Rnf122 – RING finger protein 122, Mus musculus

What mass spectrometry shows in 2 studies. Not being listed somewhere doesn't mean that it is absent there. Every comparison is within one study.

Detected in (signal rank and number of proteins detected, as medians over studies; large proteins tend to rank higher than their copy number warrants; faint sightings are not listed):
  late 1-cell embryo | no. 2600 of 5200 (2 studies, 2200 to 3000)
  late 2-cell embryo | no. 2600 of 5200 (2 studies, 2000 to 3200)
  MII oocytes | no. 2700 of 5200 (2 studies, 2200 to 3200)

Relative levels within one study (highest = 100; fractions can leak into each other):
  4-cell embryo 100, late 2-cell embryo 96, late 1-cell embryo 86, MII oocytes 79, down to morula 31

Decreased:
  mouse oocytes and preimplantation embryos; 8-cell embryo vs 4-cell embryo: 1.9x (n=3)